Title: SCO6762 (Phytoene dehydrogenase) in Streptomyces coelicolor [Q9X7V7]

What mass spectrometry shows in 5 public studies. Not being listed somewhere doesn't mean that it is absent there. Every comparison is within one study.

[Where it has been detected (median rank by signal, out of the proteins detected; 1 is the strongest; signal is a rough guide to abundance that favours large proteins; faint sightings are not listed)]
* cultured cells	rank 1200 of 2100 (3 studies, 1100 to 1300)

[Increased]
* mycelium of Streptomyces coelicolor M1152 from batch fermentations | 65 h vs 33 h after inoculation (after vs before phosphate depletion) | 1.6x (n=3)
* 70S ribosome fractions from wild-type Streptomyces coelicolor A3(2) cells | tetracycline (0.25 µg/ml, 2 h) vs untreated, in wild type | 1.8x (n=4)